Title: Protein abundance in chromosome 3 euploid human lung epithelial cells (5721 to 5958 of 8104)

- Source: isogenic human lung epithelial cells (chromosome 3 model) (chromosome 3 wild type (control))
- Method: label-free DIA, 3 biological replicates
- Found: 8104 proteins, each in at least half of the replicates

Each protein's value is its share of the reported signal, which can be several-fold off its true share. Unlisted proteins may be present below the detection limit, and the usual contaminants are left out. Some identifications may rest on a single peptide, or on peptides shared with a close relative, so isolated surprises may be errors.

rank,symbol,protein,abundance (ppm)
5721,TMEM161B,Transmembrane protein 161B,12
5722,CDR2L,Cerebellar degeneration-related protein 2-like,12
5723,RASAL2,Ras GTPase-activating protein nGAP,12
5724,DAPK3,Death-associated protein kinase 3,12
5725,TGFB1I1,Transforming growth factor beta-1-induced transcript 1 protein,12
5726,PIGBOS1,Protein PIGBOS1,12
5727,FAM118B,Protein FAM118B,12
5728,KAT8,Histone acetyltransferase KAT8,12
5729,CKAP2L,Cytoskeleton-associated protein 2-like,12
5730,LIN54,Protein lin-54 homolog,12
5731,RPS4Y2,"Small ribosomal subunit protein eS4, Y isoform 2",12
5732,MYO19,Unconventional myosin-XIX,12
5733,HPF1,Histone PARylation factor 1,12
5734,SHKBP1,SH3KBP1-binding protein 1,12
5735,IGFBP7,Insulin-like growth factor-binding protein 7,12
5736,FNBP1,Formin-binding protein 1,12
5737,YEATS4,YEATS domain-containing protein 4,12
5738,CTDSPL,CTD small phosphatase-like protein,12
5739,MTSS2,Protein MTSS 2,12
5740,GSTCD,Glutathione S-transferase C-terminal domain-containing protein,12
5741,SPATS2,Spermatogenesis-associated serine-rich protein 2,12
5742,SMG1,Serine/threonine-protein kinase SMG1,12
5743,DGCR8,Microprocessor complex subunit DGCR8,12
5744,GIT2,ARF GTPase-activating protein GIT2,12
5745,ABCB8,Mitochondrial potassium channel ATP-binding subunit,12
5746,NFX1,Transcriptional repressor NF-X1,12
5747,TXNIP,Thioredoxin-interacting protein,12
5748,PPP1R16B,Protein phosphatase 1 regulatory inhibitor subunit 16B,12
5749,ATN1,Atrophin-1,12
5750,RIPK2,Receptor-interacting serine/threonine-protein kinase 2,12
5751,RMI1,RecQ-mediated genome instability protein 1,12
5752,ZBTB21,Zinc finger and BTB domain-containing protein 21,12
5753,GSE1,Genetic suppressor element 1,12
5754,PIGX,"GPI alpha-1,4-mannosyltransferase I, stabilizing subunit",12
5755,RELCH,RAB11-binding protein RELCH,12
5756,MMS22L,Protein MMS22-like,12
5757,ITGB5,Integrin beta-5,12
5758,HLCS,Biotin--protein ligase,12
5759,CD40,Tumor necrosis factor receptor superfamily member 5,12
5760,LAMA5,Laminin subunit alpha-5,12
5761,GPR180,Integral membrane protein GPR180,12
5762,MAPK8,Mitogen-activated protein kinase 8,12
5763,ASAP1,"Arf-GAP with SH3 domain, ANK repeat and PH domain-containing protein 1",12
5764,NCS1,Neuronal calcium sensor 1,12
5765,MPV17,Mitochondrial inner membrane protein Mpv17,12
5766,AIG1,Androgen-induced gene 1 protein,12
5767,VPS39,Vam6/Vps39-like protein,12
5768,SLC6A11,Sodium- and chloride-dependent GABA transporter 3,12
5769,ZFYVE26,Zinc finger FYVE domain-containing protein 26,12
5770,EEF2K,Eukaryotic elongation factor 2 kinase,12
5771,AP3M2,AP-3 complex subunit mu-2,12
5772,BRI3,Membrane protein BRI3,12
5773,STARD7,"StAR-related lipid transfer protein 7, mitochondrial",12
5774,RUFY2,RUN and FYVE domain-containing protein 2,12
5775,PHKG2,"Phosphorylase b kinase gamma catalytic chain, liver/testis isoform",12
5776,AP4M1,AP-4 complex subunit mu-1,12
5777,TMEM9B,Transmembrane protein 9B,12
5778,MAPDA,N6-Methyl-AMP deaminase,12
5779,RIPOR1,Rho family-interacting cell polarization regulator 1,12
5780,PARP14,Protein mono-ADP-ribosyltransferase PARP14,12
5781,GPATCH1,G patch domain-containing protein 1,12
5782,ARHGAP27,Rho GTPase-activating protein 27,12
5783,CCNDBP1,Cyclin-D1-binding protein 1,12
5784,SLC25A44,Solute carrier family 25 member 44,12
5785,SLC27A2,Long-chain fatty acid transport protein 2,12
5786,SESN2,Sestrin-2,12
5787,MT-ND5,NADH-ubiquinone oxidoreductase chain 5,12
5788,AMZ2,Archaemetzincin-2,12
5789,CWC25,Pre-mRNA-splicing factor CWC25 homolog,12
5790,SCOC,Short coiled-coil protein,12
5791,GET1,Guided entry of tail-anchored proteins factor 1,12
5792,MAP4K5,Mitogen-activated protein kinase kinase kinase kinase 5,12
5793,SPIRE1,Protein spire homolog 1,12
5794,CLK1,Dual specificity protein kinase CLK1,12
5795,RBM33,RNA-binding protein 33,12
5796,SLC39A7,Zinc transporter SLC39A7,12
5797,PBX2,Pre-B-cell leukemia transcription factor 2,12
5798,R3HDM4,R3H domain-containing protein 4,12
5799,TMEM87B,Transmembrane protein 87B,12
5800,CSNK1E,Casein kinase I isoform epsilon,11
5801,RBFA,"Putative ribosome-binding factor A, mitochondrial",11
5802,TMEM50A,Transmembrane protein 50A,11
5803,PEMT,Phosphatidylethanolamine N-methyltransferase,11
5804,UQCC4,Ubiquinol-cytochrome c reductase complex assembly factor 4,11
5805,COX19,Cytochrome c oxidase assembly protein COX19,11
5806,ABCC4,ATP-binding cassette sub-family C member 4,11
5807,RBPJ,Recombining binding protein suppressor of hairless,11
5808,APBB1,Amyloid beta precursor protein binding family B member 1,11
5809,MAP3K4,Mitogen-activated protein kinase kinase kinase 4,11
5810,MELK,Maternal embryonic leucine zipper kinase,11
5811,CLK3,Dual specificity protein kinase CLK3,11
5812,TDRD3,Tudor domain-containing protein 3,11
5813,ZCCHC17,Zinc finger CCHC domain-containing protein 17,11
5814,PLAUR,Urokinase plasminogen activator surface receptor,11
5815,FAM98C,Protein FAM98C,11
5816,MRS2,"Magnesium transporter MRS2 homolog, mitochondrial",11
5817,KATNB1,Katanin p80 WD40 repeat-containing subunit B1,11
5818,MICU1,"Calcium uptake protein 1, mitochondrial",11
5819,PARD6G,Partitioning defective 6 homolog gamma,11
5820,TTC39C,Tetratricopeptide repeat protein 39C,11
5821,SLC7A6,Y+L amino acid transporter 2,11
5822,CTSV,Cathepsin L2,11
5823,TMEM115,Transmembrane protein 115,11
5824,NDUFAF6,"NADH dehydrogenase (ubiquinone) complex I, assembly factor 6",11
5825,CNPY4,Protein canopy homolog 4,11
5826,DIAPH3,Protein diaphanous homolog 3,11
5827,FBXL20,F-box/LRR-repeat protein 20,11
5828,ORC1,Origin recognition complex subunit 1,11
5829,EPN3,Epsin-3,11
5830,DMXL1,DmX-like protein 1,11
5831,SLC25A36,Solute carrier family 25 member 36,11
5832,TNRC6B,Trinucleotide repeat-containing gene 6B protein,11
5833,SP110,Sp110 nuclear body protein,11
5834,NUFIP1,FMR1-interacting protein NUFIP1,11
5835,ZDHHC3,Palmitoyltransferase ZDHHC3,11
5836,ELL,RNA polymerase II elongation factor ELL,11
5837,SNX24,Sorting nexin-24,11
5838,MTARC1,Mitochondrial amidoxime-reducing component 1,11
5839,TREML2,Trem-like transcript 2 protein,11
5840,RAD51C,DNA repair protein RAD51 homolog 3,11
5841,GALNT7,N-acetylgalactosaminyltransferase 7,11
5842,BLM,RecQ-like DNA helicase BLM,11
5843,DCTD,Deoxycytidylate deaminase,11
5844,TANC2,Protein TANC2,11
5845,TRIM13,E3 ubiquitin-protein ligase TRIM13,11
5846,TMEM131,Transmembrane protein 131,11
5847,PDE4DIP,Myomegalin,11
5848,USP43,Ubiquitin carboxyl-terminal hydrolase 43,11
5849,H2AC20,Histone H2A type 2-C,11
5850,IKBKB,Inhibitor of nuclear factor kappa-B kinase subunit beta,11
5851,EFEMP1,EGF-containing fibulin-like extracellular matrix protein 1,11
5852,FAM177A1,Protein FAM177A1,11
5853,ATG13,Autophagy-related protein 13,11
5854,SETD1A,Histone-lysine N-methyltransferase SETD1A,11
5855,ATRN,Attractin,11
5856,TRAF7,E3 ubiquitin-protein ligase TRAF7,11
5857,NFIC,Nuclear factor 1 C-type,11
5858,RAB29,Ras-related protein Rab-7L1,11
5859,ZFAND6,AN1-type zinc finger protein 6,11
5860,ZMYND11,Zinc finger MYND domain-containing protein 11,11
5861,TRMT11,tRNA (guanine(10)-N(2))-methyltransferase TRMT11,11
5862,BCL7A,B-cell CLL/lymphoma 7 protein family member A,11
5863,CDCA7L,Cell division cycle-associated 7-like protein,11
5864,HECTD4,Probable E3 ubiquitin-protein ligase HECTD4,11
5865,TMEM267,Transmembrane protein 267,11
5866,FEM1B,Protein fem-1 homolog B,11
5867,LPA,Apolipoprotein(a),11
5868,POLR3G,DNA-directed RNA polymerase III subunit RPC7,11
5869,TRPT1,tRNA 2'-phosphotransferase 1,11
5870,GPSM2,G-protein-signaling modulator 2,11
5871,BDH2,Dehydrogenase/reductase SDR family member 6,11
5872,ISCA1,"Iron-sulfur cluster assembly 1 homolog, mitochondrial",11
5873,MED19,Mediator of RNA polymerase II transcription subunit 19,11
5874,PPP1R9A,Neurabin-1,11
5875,CERS5,Ceramide synthase 5,11
5876,CYBRD1,Plasma membrane ascorbate-dependent reductase CYBRD1,11
5877,KLRG2,Killer cell lectin-like receptor subfamily G member 2,11
5878,RNF167,E3 ubiquitin-protein ligase RNF167,11
5879,MAPKAP1,Target of rapamycin complex 2 subunit MAPKAP1,11
5880,TRAPPC13,Trafficking protein particle complex subunit 13,11
5881,NDST1,Bifunctional heparan sulfate N-deacetylase/N-sulfotransferase 1,11
5882,BPTF,Nucleosome-remodeling factor subunit BPTF,11
5883,ZSWIM8,Zinc finger SWIM domain-containing protein 8,11
5884,AXL,Tyrosine-protein kinase receptor UFO,11
5885,DTNBP1,Dysbindin,11
5886,FOXRED2,FAD-dependent oxidoreductase domain-containing protein 2,11
5887,MIF4GD,MIF4G domain-containing protein,11
5888,TBC1D22A,TBC1 domain family member 22A,11
5889,C18orf21,UPF0711 protein C18orf21,11
5890,PHLDA3,Pleckstrin homology-like domain family A member 3,11
5891,GGA2,ADP-ribosylation factor-binding protein GGA2,11
5892,ZNF696,Zinc finger protein 696,11
5893,GRB7,Growth factor receptor-bound protein 7,11
5894,CLN3,Battenin,11
5895,PAGR1,PAXIP1-associated glutamate-rich protein 1,11
5896,USP12,Ubiquitin carboxyl-terminal hydrolase 12,11
5897,CCM2,Cerebral cavernous malformations 2 protein,11
5898,RFK,Riboflavin kinase,11
5899,SUMF1,Formylglycine-generating enzyme,11
5900,MCRIP1,Mapk-regulated corepressor-interacting protein 1,11
5901,CREM,cAMP-responsive element modulator,11
5902,EBAG9,Receptor-binding cancer antigen expressed on SiSo cells,11
5903,RAP2C,Ras-related protein Rap-2c,11
5904,MAPKAPK2,MAP kinase-activated protein kinase 2,11
5905,PRKAB2,5'-AMP-activated protein kinase subunit beta-2,11
5906,PDE6D,"Retinal rod rhodopsin-sensitive cGMP 3',5'-cyclic phosphodiesterase subunit delta",11
5907,IFRD1,Interferon-related developmental regulator 1,11
5908,PSMB10,Proteasome subunit beta type-10,11
5909,KNL1,Outer kinetochore KNL1 complex subunit KNL1,11
5910,C1orf159,Uncharacterized protein C1orf159,11
5911,USP13,Ubiquitin carboxyl-terminal hydrolase 13,11
5912,ATM,Serine-protein kinase ATM,11
5913,MED13,Mediator of RNA polymerase II transcription subunit 13,11
5914,TAF1C,TATA box-binding protein-associated factor RNA polymerase I subunit C,11
5915,RASSF7,Ras association domain-containing protein 7,11
5916,SHARPIN,Sharpin,11
5917,SAMD4B,Protein Smaug homolog 2,11
5918,PRODH,"Proline dehydrogenase 1, mitochondrial",11
5919,MITD1,MIT domain-containing protein 1,11
5920,RUNX1,Runt-related transcription factor 1,11
5921,PTPRK,Receptor-type tyrosine-protein phosphatase kappa,11
5922,KCTD10,BTB/POZ domain-containing adapter for CUL3-mediated RhoA degradation protein 3,11
5923,SERGEF,Secretion-regulating guanine nucleotide exchange factor,11
5924,RBCK1,RanBP-type and C3HC4-type zinc finger-containing protein 1,11
5925,ZNF143,Zinc finger protein 143,11
5926,CCDC91,Coiled-coil domain-containing protein 91,11
5927,SLC25A35,Solute carrier family 25 member 35,11
5928,PDK1,"[Pyruvate dehydrogenase (acetyl-transferring)] kinase isozyme 1, mitochondrial",11
5929,COQ7,"NADPH-dependent 3-demethoxyubiquinone 3-hydroxylase, mitochondrial",11
5930,RDH10,Retinol dehydrogenase 10,11
5931,PIK3CA,"Phosphatidylinositol 4,5-bisphosphate 3-kinase catalytic subunit alpha isoform",11
5932,TRIT1,tRNA dimethylallyltransferase,11
5933,EEF1AKMT1,EEF1A lysine methyltransferase 1,11
5934,TMEM128,Transmembrane protein 128,11
5935,GLIPR2,Golgi-associated plant pathogenesis-related protein 1,11
5936,TGOLN2,Trans-Golgi network integral membrane protein 2,11
5937,MTFR1L,Mitochondrial fission regulator 1-like,11
5938,TTC19,"Tetratricopeptide repeat protein 19, mitochondrial",11
5939,ZHX1,Zinc fingers and homeoboxes protein 1,11
5940,ZNF609,Zinc finger protein 609,11
5941,TMBIM6,Bax inhibitor 1,11
5942,SLC30A6,Zinc transporter 6,11
5943,HPS5,BLOC-2 complex member HPS5,11
5944,TRPM7,Transient receptor potential cation channel subfamily M member 7,11
5945,ZFX,Zinc finger X-chromosomal protein,11
5946,PKN1,Serine/threonine-protein kinase N1,11
5947,PRKCA,Protein kinase C alpha type,11
5948,ARSB,Arylsulfatase B,10
5949,WWC1,Protein KIBRA,10
5950,ZNF592,Zinc finger protein 592,10
5951,MAU2,MAU2 chromatid cohesion factor homolog,10
5952,FAM107B,Protein FAM107B,10
5953,MTHFSD,Methenyltetrahydrofolate synthase domain-containing protein,10
5954,RABL2A,Rab-like protein 2A,10
5955,AGGF1,Angiogenic factor with G patch and FHA domains 1,10
5956,CPEB4,Cytoplasmic polyadenylation element-binding protein 4,10
5957,DEF6,Differentially expressed in FDCP 6 homolog,10
5958,ATL1,Atlastin-1,10